NPTN, Ig-like domain-containing protein, Felis catus [A0ABI8A4P9]

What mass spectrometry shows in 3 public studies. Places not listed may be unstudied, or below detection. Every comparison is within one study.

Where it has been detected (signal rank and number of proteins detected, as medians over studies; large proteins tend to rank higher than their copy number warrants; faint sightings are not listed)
• brain	rank 250 of 1300 (1 study)
• oocytes	rank 930 of 3200 (1 study)
• renal cortex	rank 1600 of 2600 (1 study)
• renal medulla	rank 1600 of 2400 (1 study)